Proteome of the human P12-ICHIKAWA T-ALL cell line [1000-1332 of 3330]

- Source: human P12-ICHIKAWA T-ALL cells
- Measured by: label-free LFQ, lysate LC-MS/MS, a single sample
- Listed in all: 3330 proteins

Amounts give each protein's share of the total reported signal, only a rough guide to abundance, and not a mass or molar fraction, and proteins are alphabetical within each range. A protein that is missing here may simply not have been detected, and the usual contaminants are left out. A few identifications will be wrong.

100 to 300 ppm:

| gene | description |
| --- | --- |
| ABCF2 | ATP-binding cassette sub-family F member 2 |
| ACAA2 | 3-ketoacyl-CoA thiolase, mitochondrial |
| AIMP2 | Aminoacyl tRNA synthase complex-interacting multifunctional protein 2 |
| ATAD2 | ATPase family AAA domain-containing protein 2 |
| ATP5F1D | ATP synthase F(1) complex subunit delta, mitochondrial |
| ATP6V1B2/ATP6V1B1 | V-type proton ATPase subunit B, brain isoform |
| BAG1 | BAG family molecular chaperone regulator 1 |
| BCL11B | B-cell lymphoma/leukemia 11B |
| BRIX1 | Ribosome biogenesis protein BRX1 homolog |
| CD1B/CD1E | T-cell surface glycoprotein CD1b |
| CD2AP | CD2-associated protein |
| CHCHD3 | MICOS complex subunit MIC19 |
| CHTOP | Chromatin target of PRMT1 protein |
| CIAPIN1 | Anamorsin |
| COMT | Catechol O-methyltransferase |
| COX17 | Cytochrome c oxidase copper chaperone |
| COX7A2 | Cytochrome c oxidase subunit 7A2, mitochondrial |
| CPSF3 | Cleavage and polyadenylation specificity factor subunit 3 |
| CSK | Tyrosine-protein kinase CSK |
| CSNK2A2 | Casein kinase II subunit alpha' |
| CTNNBL1 | Beta-catenin-like protein 1 |
| CTSC | Dipeptidyl peptidase 1 |
| DCTN1 | Dynactin subunit 1 |
| DHFR/DHFR2 | Dihydrofolate reductase |
| DHX30 | ATP-dependent RNA helicase DHX30 |
| DNAJB1 | DnaJ homolog subfamily B member 1 |
| DNAJC9 | DnaJ homolog subfamily C member 9 |
| DOCK8 | Dedicator of cytokinesis protein 8 |
| DYNC1LI1 | Cytoplasmic dynein 1 light intermediate chain 1 |
| EEF1E1 | Eukaryotic translation elongation factor 1 epsilon-1 |
| EIF1 | Eukaryotic translation initiation factor 1 |
| EIF4E | Eukaryotic translation initiation factor 4E |
| EIF5 | Eukaryotic translation initiation factor 5 |
| EPB41 | Protein 4.1 |
| GAR1 | H/ACA ribonucleoprotein complex subunit 1 |
| GRWD1 | Glutamate-rich WD repeat-containing protein 1 |
| HNRNPH2 | Heterogeneous nuclear ribonucleoprotein H2 |
| IGF2BP3 | Insulin-like growth factor 2 mRNA-binding protein 3 |
| IGF2R | Cation-independent mannose-6-phosphate receptor |
| ITPA | Inosine triphosphate pyrophosphatase |
| KIF11 | Kinesin-like protein KIF11 |
| KIF2A/KIF2B | Kinesin-like protein KIF2A |
| LMAN2 | Vesicular integral-membrane protein VIP36 |
| LRRFIP1 | Leucine-rich repeat flightless-interacting protein 1 |
| LSM4 | U6 snRNA-associated Sm-like protein LSm4 |
| LSM6 | U6 snRNA-associated Sm-like protein LSm6 |
| MACF1 | Microtubule-actin cross-linking factor 1, isoforms 1/2/3/4/5 |
| MAP2K1 | Dual specificity mitogen-activated protein kinase kinase 1 |
| MBNL1 | Muscleblind-like protein 1 |
| METAP1 | Methionine aminopeptidase 1 |
| MOB1A | MOB kinase activator 1A |
| MT-CO2 | Cytochrome c oxidase subunit 2 |
| MTDH | Protein LYRIC |
| NCAPG | Condensin complex subunit 3 |
| NDUFB10 | NADH dehydrogenase [ubiquinone] 1 beta subcomplex subunit 10 |
| NHP2 | H/ACA ribonucleoprotein complex subunit 2 |
| NUP50 | Nuclear pore complex protein Nup50 |
| NUP98 | Nuclear pore complex protein Nup98-Nup96 |
| OGT | UDP-N-acetylglucosamine--peptide N-acetylglucosaminyltransferase 110 kDa subunit |
| PCM1 | Pericentriolar material 1 protein |
| PCNP | PEST proteolytic signal-containing nuclear protein |
| PDCD11 | Protein RRP5 homolog |
| PEPD | Xaa-Pro dipeptidase |
| PFDN2 | Prefoldin subunit 2 |
| PGAM5 | Serine/threonine-protein phosphatase PGAM5, mitochondrial |
| PLIN3 | Perilipin-3 |
| PPIL1 | Peptidyl-prolyl cis-trans isomerase-like 1 |
| PPP1CB | Serine/threonine-protein phosphatase PP1-beta catalytic subunit |
| PPP1R12A/PPP1R12B | Protein phosphatase 1 regulatory subunit 12A |
| PPP2R2A/PPP2R2C/PPP2R2B | Serine/threonine-protein phosphatase 2A 55 kDa regulatory subunit B alpha isoform |
| PPP6C | Serine/threonine-protein phosphatase 6 catalytic subunit |
| PRP4K | Serine/threonine-protein kinase PRP4 homolog |
| PRPF31 | U4/U6 small nuclear ribonucleoprotein Prp31 |
| PRPF4 | U4/U6 small nuclear ribonucleoprotein Prp4 |
| RAD21/RAD21L1 | Double-strand-break repair protein rad21 homolog |
| RBM4 | RNA-binding protein 4 |
| RECQL | ATP-dependent DNA helicase Q1 |
| RRP1B | Ribosomal RNA processing protein 1 homolog B |
| SAR1A | Small COPII coat GTPase SAR1A |
| SF3A2 | Splicing factor 3A subunit 2 |
| SH3KBP1 | SH3 domain-containing kinase-binding protein 1 |
| SLC25A11 | Mitochondrial 2-oxoglutarate/malate carrier protein |
| SLC25A6 | ADP/ATP translocase 3 |
| SMARCC2 | SWI/SNF complex subunit SMARCC2 |
| SMARCD2 | SWI/SNF-related matrix-associated actin-dependent regulator of chromatin subfamily D member 2 |
| SRP68 | Signal recognition particle subunit SRP68 |
| SUPT6H | Transcription elongation factor SPT6 |
| TBCB | Tubulin-folding cofactor B |
| TCOF1 | Treacle protein |
| THOP1 | Thimet oligopeptidase |
| TIAL1 | Nucleolysin TIAR |
| TMOD3/TMOD1 | Tropomodulin-3 |
| TNPO3 | Transportin-3 |
| TPX2 | Targeting protein for Xklp2 |
| UBE2C | Ubiquitin-conjugating enzyme E2 C |
| UBE2K | Ubiquitin-conjugating enzyme E2 K |
| WDR12 | Ribosome biogenesis protein WDR12 |
| WDR43 | WD repeat-containing protein 43 |
| WDR5 | WD repeat-containing protein 5 |
| XPNPEP1 | Xaa-Pro aminopeptidase 1 |
| YTHDF2 | YTH domain-containing family protein 2 |
| ZNF326 | DBIRD complex subunit ZNF326 |

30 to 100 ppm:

| gene | name |
| --- | --- |
| AASDHPPT | L-aminoadipate-semialdehyde dehydrogenase-phosphopantetheinyl transferase |
| ABCA13 | ATP-binding cassette sub-family A member 13 |
| ABHD10 | Palmitoyl-protein thioesterase ABHD10, mitochondrial |
| ACADVL | Very long-chain specific acyl-CoA dehydrogenase, mitochondrial |
| ACSL3 | Fatty acid CoA ligase Acsl3 |
| ACSL4 | Long-chain-fatty-acid--CoA ligase 4 |
| ADK | Adenosine kinase |
| ADNP | Activity-dependent neuroprotector homeobox protein |
| AHCYL1 | S-adenosylhomocysteine hydrolase-like protein 1 |
| ANKLE2 | Ankyrin repeat and LEM domain-containing protein 2 |
| AP1B1 | AP-1 complex subunit beta-1 |
| AP1G1 | AP-1 complex subunit gamma-1 |
| AP2A1 | AP-2 complex subunit alpha-1 |
| APMAP | Adipocyte plasma membrane-associated protein |
| APPL1 | DCC-interacting protein 13-alpha |
| ARF4 | ADP-ribosylation factor 4 |
| ARHGEF6 | Rho guanine nucleotide exchange factor 6 |
| ARPC3 | Actin-related protein 2/3 complex subunit 3 |
| ASF1A | Histone chaperone ASF1A |
| ATOX1 | Copper transport protein ATOX1 |
| ATP5MG | ATP synthase F(0) complex subunit g, mitochondrial |
| ATP5MK | ATP synthase F(0) complex subunit k, mitochondrial |
| ATPAF1 | ATP synthase mitochondrial F1 complex assembly factor 1 |
| BAG2 | BAG family molecular chaperone regulator 2 |
| BCAS2 | Pre-mRNA-splicing factor SPF27 |
| BCCIP | BRCA2 and CDKN1A-interacting protein |
| BPNT1 | 3'(2'),5'-bisphosphate nucleotidase 1 |
| BTF3L4 | Transcription factor BTF3 homolog 4 |
| BZW1 | eIF5-mimic protein 2 |
| CAPNS1/CAPNS2 | Calpain small subunit 1 |
| CARS1 | Cysteine--tRNA ligase, cytoplasmic |
| CASP2 | Caspase-2 |
| CAT | Catalase |
| CD3D | T-cell surface glycoprotein CD3 delta chain |
| CD47 | Leukocyte surface antigen CD47 |
| CD81 | CD81 antigen |
| CDK2 | Cyclin-dependent kinase 2 |
| CELF1 | CUGBP Elav-like family member 1 |
| CENPV | Centromere protein V |
| CHMP4B | Charged multivesicular body protein 4b |
| CIRBP | Cold-inducible RNA-binding protein |
| CLIC4 | Chloride intracellular channel protein 4 |
| CLINT1 | Clathrin interactor 1 |
| CLTA | Clathrin light chain A |
| CMPK1 | UMP-CMP kinase |
| CNPY2 | Protein canopy homolog 2 |
| COPS2 | COP9 signalosome complex subunit 2 |
| COPS3 | COP9 signalosome complex subunit 3 |
| COPZ1 | Coatomer subunit zeta-1 |
| CORO7/PAM16 | Coronin-7 |
| COX6A1 | Cytochrome c oxidase subunit 6A1, mitochondrial |
| CPSF1 | Cleavage and polyadenylation specificity factor subunit 1 |
| CPT1A | Carnitine O-palmitoyltransferase 1, liver isoform |
| CSTF1 | Cleavage stimulation factor subunit 1 |
| CZIB | CXXC motif containing zinc binding protein |
| DDX47 | Probable ATP-dependent RNA helicase DDX47 |
| DIS3 | Exosome complex exonuclease RRP44 |
| DRG1 | Developmentally-regulated GTP-binding protein 1 |
| DTYMK | Thymidylate kinase |
| DYNLRB1/DYNLRB2 | Dynein light chain roadblock-type 1 |
| EBNA1BP2 | Probable rRNA-processing protein EBP2 |
| EBP | 3-beta-hydroxysteroid-Delta(8),Delta(7)-isomerase |
| EDF1 | Endothelial differentiation-related factor 1 |
| EIF2AK2 | Interferon-induced, double-stranded RNA-activated protein kinase |
| EIF4A2 | Eukaryotic initiation factor 4A-II |
| ELAC2 | Zinc phosphodiesterase ELAC protein 2 |
| ERP29 | Endoplasmic reticulum resident protein 29 |
| ESYT1 | Extended synaptotagmin-1 |
| FAM98B | Protein FAM98B |
| FANCI | Fanconi anemia group I protein |
| FIP1L1 | Pre-mRNA 3'-end-processing factor FIP1 |
| FTSJ3 | pre-rRNA 2'-O-ribose RNA methyltransferase FTSJ3 |
| GALK1 | Galactokinase |
| GALNT2 | Polypeptide N-acetylgalactosaminyltransferase 2 |
| GAMT | Guanidinoacetate N-methyltransferase |
| GATAD2A | Transcriptional repressor p66-alpha |
| GATD3 | Glutamine amidotransferase-like class 1 domain-containing protein 3, mitochondrial |
| GBE1 | 1,4-alpha-glucan-branching enzyme |
| GEMIN5 | Gem-associated protein 5 |
| GLG1 | Golgi apparatus protein 1 |
| GMDS | GDP-mannose 4,6 dehydratase |
| GNAI3/GNAO1/GNAT1/… | Guanine nucleotide-binding protein G(i) subunit alpha-3 |
| GOT1 | Aspartate aminotransferase, cytoplasmic |
| GRHPR | Glyoxylate reductase/hydroxypyruvate reductase |
| GRSF1 | G-rich sequence factor 1 |
| GTF2F2 | General transcription factor IIF subunit 2 |
| GTPBP4 | GTP-binding protein 4 |
| HBS1L | HBS1-like protein |
| HEATR1 | HEAT repeat-containing protein 1 |
| HLA-A | HLA class I histocompatibility antigen, A alpha chain |
| HMGB3 | High mobility group protein B3 |
| IARS2 | Isoleucine--tRNA ligase, mitochondrial |
| IK | Protein Red |
| IRF2BP2 | Interferon regulatory factor 2-binding protein 2 |
| JPT2 | Jupiter microtubule associated homolog 2 |
| KIF2C | Kinesin-like protein KIF2C |
| KIFC1 | Kinesin-like protein KIFC1 |
| LANCL1 | Glutathione S-transferase LANCL1 |
| LCP2 | Lymphocyte cytosolic protein 2 |
| LETM1 | Mitochondrial proton/calcium exchanger protein |
| LGALS3BP | Galectin-3-binding protein |
| LRBA | Lipopolysaccharide-responsive and beige-like anchor protein |
| LSM14A | Protein LSM14 homolog A |
| LSM8 | U6 snRNA-associated Sm-like protein LSm8 |
| MACROD1 | ADP-ribose glycohydrolase MACROD1 |
| MAPK14 | Mitogen-activated protein kinase 14 |
| MAPRE2 | Microtubule-associated protein RP/EB family member 2 |
| MCMBP | Mini-chromosome maintenance complex-binding protein |
| MCTS1 | Malignant T-cell-amplified sequence 1 |
| MDC1 | Mediator of DNA damage checkpoint protein 1 |
| MDN1 | Midasin |
| MRPL12 | Large ribosomal subunit protein bL12m |
| MTCH2 | Mitochondrial carrier homolog 2 |
| MTHFD1L | Monofunctional C1-tetrahydrofolate synthase, mitochondrial |
| MYG1 | MYG1 exonuclease |
| NAA50 | N-alpha-acetyltransferase 50 |
| NAE1 | NEDD8-activating enzyme E1 regulatory subunit |
| NCOA5 | Nuclear receptor coactivator 5 |
| NDUFA8 | NADH dehydrogenase [ubiquinone] 1 alpha subcomplex subunit 8 |
| NEK7/NEK6 | Serine/threonine-protein kinase Nek7 |
| NIPSNAP1 | Protein NipSnap homolog 1 |
| NMT1 | Glycylpeptide N-tetradecanoyltransferase 1 |
| NOMO2/NOMO3 | BOS complex subunit NOMO2 |
| NOP2 | 28S rRNA (cytosine(4447)-C(5))-methyltransferase |
| NOSIP | Nitric oxide synthase-interacting protein |
| NUP133 | Nuclear pore complex protein Nup133 |
| NUP160 | Nuclear pore complex protein Nup160 |
| NUP214 | Nuclear pore complex protein Nup214 |
| NUP54 | Nucleoporin p54 |
| NXF1 | Nuclear RNA export factor 1 |
| OAT | Ornithine aminotransferase, mitochondrial |
| OGDH | 2-oxoglutarate dehydrogenase complex component E1 |
| OPA1 | Dynamin-like GTPase OPA1, mitochondrial |
| OSBP/OSBP2 | Oxysterol-binding protein 1 |
| OSBPL8 | Oxysterol-binding protein-related protein 8 |
| OXCT1/OXCT2 | Succinyl-CoA:3-ketoacid coenzyme A transferase 1, mitochondrial |
| PAFAH1B2 | Platelet-activating factor acetylhydrolase IB subunit alpha2 |
| PBK | Lymphokine-activated killer T-cell-originated protein kinase |
| PBRM1 | Protein polybromo-1 |
| PDAP1 | 28 kDa heat- and acid-stable phosphoprotein |
| PDCD10 | Programmed cell death protein 10 |
| PDCD6 | Programmed cell death protein 6 |
| PDE12 | 2',5'-phosphodiesterase 12 |
| PFDN1 | Prefoldin subunit 1 |
| PFKM | ATP-dependent 6-phosphofructokinase, muscle type |
| PHPT1 | 14 kDa phosphohistidine phosphatase |
| PLPBP | Pyridoxal phosphate homeostasis protein |
| PLRG1 | Pleiotropic regulator 1 |
| PNPT1 | Polyribonucleotide nucleotidyltransferase 1, mitochondrial |
| POLA1 | DNA polymerase alpha catalytic subunit |
| POLD1 | DNA polymerase delta catalytic subunit |
| PPA2 | Inorganic pyrophosphatase 2, mitochondrial |
| PPIF | Peptidyl-prolyl cis-trans isomerase F, mitochondrial |
| PPM1H | Protein phosphatase 1H |
| PPP1R8 | Nuclear inhibitor of protein phosphatase 1 |
| PPP2R1B | Serine/threonine-protein phosphatase 2A 65 kDa regulatory subunit A beta isoform |
| PPP2R5D | Serine/threonine-protein phosphatase 2A 56 kDa regulatory subunit delta isoform |
| PPP6R3 | Serine/threonine-protein phosphatase 6 regulatory subunit 3 |
| PPT1 | Palmitoyl-protein thioesterase 1 |
| PRPF3 | U4/U6 small nuclear ribonucleoprotein Prp3 |
| PRPS1 | Ribose-phosphate pyrophosphokinase 1 |
| PSMB5 | Proteasome subunit beta type-5 |
| PSMB6 | Proteasome subunit beta type-6 |
| PSMB7 | Proteasome subunit beta type-7 |
| PSMB9 | Proteasome subunit beta type-9 |
| PTPN1 | Tyrosine-protein phosphatase non-receptor type 1 |
| PYGB | Glycogen phosphorylase, brain form |
| QPRT | Nicotinate-nucleotide pyrophosphorylase [carboxylating] |
| RAB21 | Ras-related protein Rab-21 |
| RAD50 | DNA repair protein RAD50 |
| RANBP3 | Ran-binding protein 3 |
| RBM10 | RNA-binding protein 10 |
| RBM26 | RNA-binding protein 26 |
| RNASEH2B | Ribonuclease H2 subunit B |
| RNASEH2C | Ribonuclease H2 subunit C |
| RNPEP | Aminopeptidase B |
| RPL39P5/RPL39 | Putative ribosomal protein eL39-like 5 |
| RPRD1B | Regulation of nuclear pre-mRNA domain-containing protein 1B |
| RPS6KA3/RPS6KA6/MAST3/… | Ribosomal protein S6 kinase alpha-3 |
| RRBP1/NIN | Ribosome-binding protein 1 |
| SACM1L | Phosphatidylinositol-3-phosphatase SAC1 |
| SEC22B | Vesicle-trafficking protein SEC22b |
| SEC23B | Protein transport protein Sec23B |
| SEC31A | Protein transport protein Sec31A |
| SEC63 | Translocation protein SEC63 homolog |
| SEH1L | Nucleoporin SEH1 |
| SF3B4 | Splicing factor 3B subunit 4 |
| SKIC8 | Superkiller complex protein 8 |
| SLC16A1 | Monocarboxylate transporter 1 |
| SMARCB1 | SWI/SNF-related matrix-associated actin-dependent regulator of chromatin subfamily B member 1 |
| SMNDC1 | Survival of motor neuron-related-splicing factor 30 |
| SMS | Spermine synthase |
| SNRPB2 | U2 small nuclear ribonucleoprotein B'' |
| SNW1 | SNW domain-containing protein 1 |
| SNX3 | Sorting nexin-3 |
| SRRM1 | Serine/arginine repetitive matrix protein 1 |
| STAU1 | Double-stranded RNA-binding protein Staufen homolog 1 |
| STOML2 | Stomatin-like protein 2, mitochondrial |
| STT3A | Dolichyl-diphosphooligosaccharide--protein glycosyltransferase subunit STT3A |
| STT3B | Dolichyl-diphosphooligosaccharide--protein glycosyltransferase subunit STT3B |
| TERF2IP | Telomeric repeat-binding factor 2-interacting protein 1 |
| TFG | Protein TFG |
| THOC2 | THO complex subunit 2 |
| THYN1 | Thymocyte nuclear protein 1 |
| TIMM13 | Mitochondrial import inner membrane translocase subunit Tim13 |
| TMED9 | Transmembrane emp24 domain-containing protein 9 |
| TOMM22 | Mitochondrial import receptor subunit TOM22 homolog |
| TRMT10C | tRNA methyltransferase 10 homolog C |
| TRMT112 | Multifunctional methyltransferase subunit TRM112-like protein |
| TSR1 | Pre-rRNA-processing protein TSR1 homolog |
| TTK | Dual specificity protein kinase TTK |
| TUBG1/TUBG2 | Tubulin gamma-1 chain |
| TXNDC12 | Thioredoxin domain-containing protein 12 |
| TXNDC5 | Thioredoxin domain-containing protein 5 |
| UBA3 | NEDD8-activating enzyme E1 catalytic subunit |
| UBE2D3 | Ubiquitin-conjugating enzyme E2 D3 |
| UBE2L6 | Ubiquitin/ISG15-conjugating enzyme E2 L6 |
| UBE2M | NEDD8-conjugating enzyme Ubc12 |
| UBE2O | (E3-independent) E2 ubiquitin-conjugating enzyme |
| UBE2V2 | Ubiquitin-conjugating enzyme E2 variant 2 |
| UBQLN1 | Ubiquilin-1 |
| UCHL3 | Ubiquitin carboxyl-terminal hydrolase isozyme L3 |
| UGGT1/UGGT2 | UDP-glucose:glycoprotein glucosyltransferase 1 |
| UNC13D | Protein unc-13 homolog D |
| USP10 | Ubiquitin carboxyl-terminal hydrolase 10 |
| USP39 | Ubiquitin carboxyl-terminal hydrolase 39 |
| VTA1 | Vacuolar protein sorting-associated protein VTA1 homolog |
| WDHD1 | WD repeat and HMG-box DNA-binding protein 1 |
| WDR3 | WD repeat-containing protein 3 |
| WDR36 | WD repeat-containing protein 36 |
| YLPM1 | YLP motif-containing protein 1 |